## SCAMP4 (Secretory carrier-associated membrane protein 4), Homo sapiens (entries 1 to 246 of 493)

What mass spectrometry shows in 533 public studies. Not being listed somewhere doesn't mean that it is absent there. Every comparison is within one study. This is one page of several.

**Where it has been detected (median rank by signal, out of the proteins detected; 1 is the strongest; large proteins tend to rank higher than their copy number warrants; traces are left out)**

- Flp-In T-REx 293 cells: #980 of 8300 (1 study)
- LX-2 cells: #960 of 7300 (2 studies, 570 to 1300)
- IMR-90 cells: #1200 of 7500 (1 study)
- temporal artery: #970 of 4200 (1 study)
- bile duct: #1000 of 4600 (1 study)
- SK-N-BE(2) cells: #1300 of 7600 (1 study)
- iPSC-derived astrocytes: #1400 of 6900 (3 studies, 1100 to 1400)
- differentiated neural progenitor cells: #1300 of 5900 (1 study)
- microglia: #1500 of 7200 (1 study)
- LGG275 astrocytoma cells: #1300 of 5300 (1 study)
- kidney organoids: #1200 of 4200 (1 study)
- QBI-293 cells: #1500 of 7000 (1 study)
- Huh7 cells (Homo sapiens with Severe acute respiratory syndrome coronavirus 2): #1600 of 7600 (1 study)
- pancreatic cancer cells: #1500 of 5900 (2 studies, 900 to 2100)
- iPSC-derived midbrain dopaminergic neurons: #1600 of 6800 (2 studies)
- KM12C cells: #1600 of 6800 (1 study)
- sperm: #1400 of 5000 (5 studies, 720 to 2200)
- cardiac endothelial cells: #1800 of 8400 (1 study)
- Calu-3 cells: #1800 of 7400 (2 studies, 1700 to 1800)
- monocyte-derived macrophages: #1500 of 5700 (5 studies, 1400 to 3000)
- brain: #1200 of 3700 (2 studies, 860 to 1600)
- kidney endothelial cells: #1900 of 8500 (1 study)
- D283 Med cells: #2000 of 9600 (1 study)
- lung tumor: #1700 of 6800 (2 studies, 1600 to 1800)
- proximal tubular epithelial cells: #1600 of 6400 (1 study)
- lung endothelial cells: #1900 of 8500 (1 study)
- LNCaP cells: #1600 of 6000 (7 studies, 1100 to 2400)
- NCI-H23 cells: #1600 of 6100 (2 studies, 1600 to 1700)
- articular chondrocytes: #1800 of 7200 (1 study)
- thoracic aorta: #1800 of 6800 (1 study)
- EA.hy926 cells: #1900 of 7900 (2 studies, 1600 to 2300)
- liver endothelial cells: #2000 of 8400 (1 study)
- MCF7-TR cells: #780 of 1300 (1 study)
- brain endothelial cells: #2000 of 8500 (1 study)
- astrocytes: #1500 of 4800 (2 studies, 1100 to 2000)
- occipital artery: #1400 of 4200 (1 study)
- LS174T cells: #1700 of 6000 (1 study)
- blood outgrowth endothelial cells: #2100 of 8300 (1 study)
- pancreatic islets: #1500 of 4700 (1 study)
- Calu-3 cells (Homo sapiens with Severe acute respiratory syndrome coronavirus 2): #2000 of 7500 (2 studies, 1800 to 2100)
- KGN cells: #1500 of 4100 (3 studies, 1200 to 2400)
- pericytes: #1800 of 6500 (1 study)
- WI-38 cells: #1200 of 2500 (1 study)
- epithelial cells: #1200 of 2900 (1 study)
- bladder cancer cell lines: #1600 of 4900 (1 study)
- cultured adipocytes: #1800 of 6000 (1 study)
- AC16 cells: #1900 of 6500 (2 studies, 1800 to 2000)
- 293T cells (Homo sapiens with Severe acute respiratory syndrome coronavirus 2): #2000 of 7600 (1 study)
- high-grade glioma: #1600 of 4600 (1 study)
- HMy2.C1R cells: #2100 of 7700 (1 study)
- iPSC-derived microglia: #1400 of 3100 (3 studies, 880 to 2800)
- A2780 cells: #2100 of 7300 (3 studies, 1100 to 2200)
- 22Rv1 cells: #1900 of 6300 (4 studies, 890 to 3900)
- Panc-1 cells: #1900 of 6200 (4 studies, 1600 to 4000)
- 293T cells: #2200 of 7600 (1 study)
- cholangiocytes: #2200 of 7500 (1 study)
- organotypic epidermis: #2100 of 6700 (1 study)
- skin fibroblasts: #1800 of 5000 (4 studies, 660 to 4700)
- white matter: #1500 of 3600 (3 studies, 680 to 3300)
- mature monocyte-derived dendritic cells (Homo sapiens with human herpesvirus 1): #1600 of 3800 (1 study)
- aortic endothelial cells: #2000 of 6100 (2 studies, 2000 to 2100)
- A673 cells: #2100 of 6300 (1 study)
- THP-1 macrophages: #1900 of 5600 (2 studies, 1500 to 2400)
- Merkel cell carcinoma xenograft tumor (Homo sapiens with Mus musculus): #2700 of 11000 (1 study)
- Huh7 cells: #2200 of 7300 (10 studies, middle half 1700 to 3200)
- placenta barrier model: #2200 of 7000 (1 study)
- DKFZ-BT66 cells: #2000 of 5700 (1 study)
- Caco-2 cells (Homo sapiens with Severe acute respiratory syndrome coronavirus 2): #2300 of 7400 (1 study)
- 3D bone model: #1500 of 3300 (1 study)
- iPSC-derived astrocytes (Homo sapiens with JC polyomavirus): #2300 of 7600 (1 study)
- RMG-1 cells: #1400 of 2500 (1 study)
- NCI-H292 cells: #2100 of 6000 (1 study)
- fibroblasts: #2100 of 6000 (4 studies, 660 to 4900)
- kidney tubular epithelial cells: #2600 of 9200 (1 study)
- NCI-H660 cells: #2700 of 9500 (1 study)
- astrocytes (Homo sapiens with Severe acute respiratory syndrome coronavirus 2): #2100 of 5600 (1 study)
- U251 cells: #2100 of 5400 (3 studies, 1800 to 2600)
- H441 cells: #2400 of 7600 (3 studies, 1500 to 2800)
- brain organoids (Homo sapiens with Oropouche virus): #2000 of 5200 (1 study)
- monocyte-derived mature dendritic cells: #1700 of 3900 (1 study)
- intestinal organoid monolayers (Homo sapiens with microbial community): #2200 of 6300 (1 study)
- Caco-2 cells: #2300 of 6800 (3 studies, 1600 to 2300)
- HUVEC-CS cells: #2200 of 5900 (1 study)
- KM12SM cells: #2300 of 6700 (1 study)
- lung adenocarcinoma cells: #2400 of 7100 (2 studies, 2200 to 2600)
- skeletal muscle myotubes: #1700 of 3400 (2 studies, 1500 to 1800)
- iPSC-derived macrophages: #2800 of 9100 (1 study)
- A375 cells: #2600 of 8000 (4 studies, 2200 to 5200)
- gastric cancer cell lines: #2500 of 7500 (1 study)
- valve interstitial cells: #2600 of 7600 (1 study)
- nasal epithelium ALI culture (Homo sapiens with Severe acute respiratory syndrome coronavirus 2): #1900 of 4300 (1 study)
- prostate cancer cells: #2700 of 8400 (2 studies, 1400 to 4000)
- bone marrow mesenchymal stromal cells: #2100 of 4800 (2 studies, 1000 to 3100)
- nasal epithelium ALI culture: #1900 of 4300 (1 study)
- HEK293T cells: #2400 of 6300 (19 studies, middle half 1800 to 3100)
- CaOV3 cells: #2100 of 5000 (1 study)
- dermal fibroblasts: #2200 of 5700 (5 studies, 1100 to 3700)
- KURAMOCHI cells: #2100 of 5100 (1 study)
- iPSC-derived neurons: #2600 of 7500 (4 studies, 2200 to 3600)
- H1299 cells: #2600 of 7500 (2 studies, 2300 to 2800)
- pericytes (Homo sapiens with Human immunodeficiency virus 1 with Severe acute respiratory syndrome coronavirus 2): #2400 of 6500 (1 study)
- BT-20 cells: #2700 of 8100 (1 study)
- mature monocyte-derived dendritic cells (Homo sapiens with human herpesvirus 2): #1900 of 3800 (1 study)
- MV4-11 cells: #2500 of 6700 (5 studies, 1000 to 5400)
- intermediate monocytes: #1900 of 4100 (1 study)
- DLD-1 cells: #2700 of 7800 (4 studies, 1500 to 4800)
- astrocytes (Homo sapiens with Human immunodeficiency virus 1 with Severe acute respiratory syndrome coronavirus 2): #2300 of 5600 (1 study)
- NCI-H2030 cells: #2300 of 5600 (2 studies, 1600 to 2900)
- podocytes: #1500 of 2400 (1 study)
- COR-L24 cells: #2800 of 8500 (1 study)
- U2OS cells: #2500 of 6700 (5 studies, 960 to 4800)
- GSC456 glioblastoma stem cells: #2600 of 7000 (1 study)
- MDA-MB-231 cells: #2300 of 5700 (17 studies, middle half 1900 to 2900)
- pericytes (Homo sapiens with Severe acute respiratory syndrome coronavirus 2): #2500 of 6500 (1 study)
- PSN1 cells: #3000 of 8900 (1 study)
- SNU-387 cells: #2500 of 6300 (2 studies, 1700 to 3300)
- cerebral organoids: #2700 of 7200 (2 studies, 1500 to 3900)
- breast tumor: #2600 of 6700 (1 study)
- liver: #2400 of 5500 (6 studies, 1300 to 5100)
- HFFF-TERT fibroblasts (Homo sapiens with Human betaherpesvirus 5): #2800 of 7800 (1 study)
- AML cells: #2400 of 5700 (1 study)
- mature monocyte-derived dendritic cells: #2000 of 3800 (1 study)
- IGROV1 cells: #2300 of 5200 (1 study)
- DKFZ-BT40 cells: #2400 of 5600 (1 study)
- T-REx-293 cells: #3100 of 8900 (1 study)
- glioblastoma cells: #2800 of 7200 (3 studies, 2100 to 3700)
- HFF-1 cells: #2100 of 4000 (1 study)
- HepG2 cells: #2700 of 7000 (14 studies, middle half 2300 to 3500)
- SW480 cells: #2700 of 6900 (7 studies, 1900 to 3800)
- monocyte-derived mature dendritic cells (Homo sapiens with Human alphaherpesvirus 1): #2000 of 3900 (1 study)
- 1BR3-hTERT cells: #2800 of 7400 (1 study)
- prostate tumor orthograft (Homo sapiens with Mus musculus): #1800 of 3000 (1 study)
- NCI-H1975 cells: #2900 of 7900 (1 study)
- endothelial colony forming cells: #3000 of 8300 (1 study)
- ovarian carcinoma: #2200 of 4400 (1 study)
- RCC4 cells: #2600 of 6300 (1 study)
- fibroblasts (Homo sapiens with Murine respirovirus): #2900 of 7300 (1 study)
- testis: #2500 of 5700 (1 study)
- neural stem cells: #3100 of 8400 (2 studies, 2600 to 3500)
- colorectal tumor: #3400 of 10000 (1 study)
- Huh7 cells (Homo sapiens with MERS coronavirus): #2800 of 6900 (1 study)
- PC-3 cells: #2800 of 6900 (7 studies, 1100 to 4700)
- thyroid gland: #2200 of 4100 (2 studies, 1900 to 2400)
- monocyte-derived mature dendritic cells (Homo sapiens with Human alphaherpesvirus 2): #2100 of 3900 (1 study)
- glioblastoma primary cells: #1900 of 3200 (1 study)
- craniopharyngioma: #2500 of 5300 (1 study)
- skin organoid epidermis: #2800 of 7100 (1 study)
- HLE-B3 cells: #2300 of 4600 (1 study)
- granulosa cells: #2600 of 5700 (1 study)
- primary hepatocytes: #2500 of 5400 (2 studies)
- cardiac fibroblasts: #2200 of 3900 (1 study)
- myospheres: #1700 of 2500 (1 study)
- blood neutrophils: #2200 of 4000 (2 studies, 1800 to 2500)
- SaOS-2 cells: #2500 of 5400 (2 studies, 1000 to 4000)
- MIA PaCa-2 cells: #2700 of 6100 (8 studies, middle half 1800 to 3100)
- HCT116 cells: #2900 of 7200 (13 studies, middle half 2400 to 3900)
- EBC-1 cells: #2900 of 7100 (1 study)
- SW620 cells: #3000 of 7300 (2 studies, 2400 to 3600)
- umbilical vein endothelial cells: #2600 of 5600 (2 studies, 2500 to 2800)
- ARPE-19 cells: #2900 of 6600 (2 studies, 2500 to 3300)
- ovarian tumor: #3100 of 7700 (2 studies, 2600 to 3600)
- MM.1S cells: #3000 of 6900 (4 studies, 2000 to 5600)
- HSMM-C3 cells: #2300 of 4100 (1 study)
- BT-549 cells: #3000 of 7200 (2 studies, 3000 to 3100)
- OPM-2 cells: #3200 of 8100 (1 study)
- PEO1 cells: #2800 of 6300 (1 study)
- JHOC-5 cells: #3000 of 6900 (2 studies, 2700 to 3300)
- synovial fibroblasts: #2800 of 6000 (1 study)
- A431 cells: #2800 of 6200 (2 studies, 1500 to 4200)
- MCF-7 cells: #3100 of 7300 (12 studies, middle half 2100 to 4100)
- T47D cells: #3000 of 6900 (1 study)
- RH36 cells: #2400 of 4300 (1 study)
- retinal pigment epithelium: #3100 of 7100 (1 study)
- DU145 cells: #2900 of 6200 (2 studies, 2400 to 3500)
- iPSC-derived cardiomyocytes: #3000 of 6500 (3 studies, 2300 to 4600)
- adipocytes: #2300 of 3700 (2 studies, 1800 to 2700)
- SH-SY5Y cells: #3100 of 7100 (7 studies, 1400 to 6100)
- WM239A cells: #3200 of 7200 (1 study)
- CD4+ T cells: #3300 of 7700 (2 studies, 2900 to 3700)
- SUM159PT cells: #2800 of 5500 (3 studies, 1700 to 3000)
- HAP1 cells: #3200 of 7200 (7 studies, 2200 to 4800)
- HT-29 cells: #3600 of 9100 (3 studies, 1500 to 4100)
- premotor cortex: #2300 of 3700 (1 study)
- brown adipocytes: #2100 of 3100 (1 study)
- hTERT RPE-1 cells: #3000 of 6100 (2 studies, 2600 to 3300)
- iPSC-derived myoblasts: #2900 of 5700 (1 study)
- renal proximal tubular epithelial cells: #3100 of 6400 (1 study)
- skeletal muscle: #2400 of 3800 (2 studies, 1900 to 2900)
- renal proximal tubular epithelial cells (Homo sapiens with BK polyomavirus): #3100 of 6400 (1 study)
- NIH:OVCAR-3 cells: #2700 of 4900 (1 study)
- WaGa cells (Homo sapiens with Merkel cell polyomavirus): #2400 of 4000 (1 study)
- iPSC-derived neural cells: #3500 of 8300 (1 study)
- Hs 578T cells: #2900 of 5800 (1 study)
- hepatic stellate cells: #3100 of 6400 (1 study)
- Ishikawa cells: #3200 of 6800 (1 study)
- foreskin fibroblasts: #2800 of 5100 (2 studies, 2100 to 3500)
- glioma stem cells: #3600 of 8500 (2 studies, 3100 to 4200)
- HepAD38 cells: #2600 of 4400 (1 study)
- HEK293 cells: #3400 of 7100 (24 studies, middle half 2400 to 4200)
- HFF-1 cells (Homo sapiens with Human betaherpesvirus 5): #2800 of 5100 (1 study)
- A549 cells: #3300 of 6900 (11 studies, middle half 2400 to 4000)
- keratinocytes: #2500 of 4000 (3 studies, 2400 to 2500)
- ES-2 cells: #2800 of 4800 (1 study)
- K562 cells: #3400 of 7100 (13 studies, middle half 2500 to 4100)
- platelets: #2400 of 3500 (3 studies, 700 to 2800)
- Panc 10.05 cells: #3000 of 5500 (1 study)
- patient-derived tumoroids: #3300 of 6600 (1 study)
- skin tumor: #3300 of 6500 (1 study)
- hippocampal graft (Homo sapiens with Mus musculus): #3600 of 7600 (1 study)
- metastatic pancreatic ductal adenocarcinoma tumor: #3400 of 7000 (1 study)
- KM12L4a cells: #3100 of 5600 (1 study)
- brain microvascular endothelial cells: #2900 of 4900 (3 studies, 2600 to 2900)
- esophagus: #2600 of 3900 (2 studies, 1000 to 4200)
- U937 cells: #3300 of 6400 (3 studies, 3300 to 4300)
- dermal lymphatic endothelial cells: #2800 of 4600 (1 study)
- induced pluripotent stem cells: #3700 of 8000 (5 studies, 2400 to 6500)
- AsPC-1 cells: #3400 of 6700 (1 study)
- peripheral blood mononuclear cells: #3400 of 6500 (2 studies, 2900 to 3800)
- A549 cells (Homo sapiens with Influenza A virus): #3500 of 7100 (2 studies, 3400 to 3700)
- OVCAR-8 cells: #3300 of 6000 (1 study)
- RD cells: #3700 of 7700 (2 studies, 2700 to 4700)
- A549-ACE2 cells (Homo sapiens with Severe acute respiratory syndrome-related coronavirus): #3200 of 5700 (1 study)
- mobilized peripheral blood CD34+ cells: #3900 of 8300 (1 study)
- RKO cells: #3600 of 7300 (3 studies, 3100 to 4100)
- U-87 MG cells: #3700 of 7400 (3 studies, 530 to 5300)
- prefrontal cortex: #3900 of 8500 (1 study)
- OV231 cells: #3700 of 7200 (1 study)
- PNT1A cells: #3200 of 5300 (1 study)
- RC-K8 cells: #3900 of 7800 (1 study)
- hippocampus: #2800 of 4100 (1 study)
- TT cells: #4000 of 8100 (1 study)
- ERα-CALUX cells: #3000 of 4700 (1 study)
- MCF7 and T47D cells: #3800 of 7400 (1 study)
- HFFF-TERT fibroblasts (Homo sapiens with human cytomegalovirus): #3800 of 7300 (1 study)
- head and neck squamous cell carcinoma tumor: #4300 of 9200 (1 study)
- LP-1 cells: #4000 of 8100 (1 study)
- H4 cells: #3200 of 5100 (1 study)
- osteoblasts: #3800 of 7100 (1 study)
- gingival fibroblasts (Homo sapiens with Human alphaherpesvirus 1): #3200 of 5200 (1 study)
- colorectal cancer organoids: #3600 of 6200 (1 study)
- breast: #3500 of 5900 (1 study)
- SK-MEL-2 cells: #3700 of 6600 (1 study)
- HFFF-TERT fibroblasts: #3800 of 7000 (1 study)
- Flp-In 293 cells: #4000 of 7700 (1 study)
- Ewing sarcoma cells: #3900 of 7300 (1 study)
- liver sinusoidal endothelial cells: #3800 of 6800 (1 study)